**SCAPER S-phase cyclin A associated protein in the ER, Gallus gallus**

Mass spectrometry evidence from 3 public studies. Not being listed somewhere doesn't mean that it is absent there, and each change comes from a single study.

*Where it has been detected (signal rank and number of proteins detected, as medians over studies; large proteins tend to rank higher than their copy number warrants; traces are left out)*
DT40 cells — no. 2200 of 6100 (1 study)
brain — no. 3200 of 6300 (1 study)
bursa of Fabricius (Gallus gallus with Reticuloendotheliosis virus) — no. 3600 of 5600 (1 study)